3-Hydroxysebacic acid

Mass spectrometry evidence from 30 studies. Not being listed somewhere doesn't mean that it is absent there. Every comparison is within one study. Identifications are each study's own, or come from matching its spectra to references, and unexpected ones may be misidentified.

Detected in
- blood plasma (Homo sapiens) | 10 studies
- blood serum (Homo sapiens) | 5 studies
- feces (Homo sapiens) | 3 studies
- cecal contents (Mus musculus) | 3 studies
- blood plasma (Mus musculus) | 3 studies
- urine (Homo sapiens) | 2 studies
- colon contents (Mus musculus) | 2 studies
- edible part (Daucus carota) | 1 study
- edible part (Glycine max) | 1 study
- blood serum (Homo sapiens with Plasmodium falciparum) | 1 study
- saliva (Homo sapiens) | 1 study
- cecal contents (Mus musculus with Clostridioides difficile) | 1 study
- feces (Mus musculus) | 1 study
- blood plasma (Mus musculus with Plasmodium chabaudi) | 1 study
- cecum (Mus musculus with Escherichia coli) | 1 study
- cecum (Mus musculus) | 1 study
- liver (Mus musculus) | 1 study
- colon mucosa (Mus musculus) | 1 study
- stomach contents (Mus musculus) | 1 study
- proximal small intestine contents (Mus musculus) | 1 study
- mid small intestine contents (Mus musculus) | 1 study
- distal small intestine contents (Mus musculus) | 1 study
- edible part (Ocimum basilicum) | 1 study
- edible part (Prunus persica) | 1 study
- urine (Rattus norvegicus) | 1 study
- blood plasma (Rattus norvegicus) | 1 study
- feces (microbial community with Homo sapiens) | 1 study

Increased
- obese with neuropathy vs lean controls — blood plasma of obese adults vs blood plasma of lean adults without neuropathy — 1.7× (n=43)
- saline placebo infusion 4 h vs before infusion — blood plasma of healthy adults with overweight or obesity — 2.5× (n=10)
- immediately after race walk vs before race walk — serum of male student race-walking athletes — 2.8× (n=19)

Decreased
- 30 h after C. difficile challenge vs before challenge — cecal content of cefoperazone-treated adult C57BL/6 mice — 2.1× (n=7)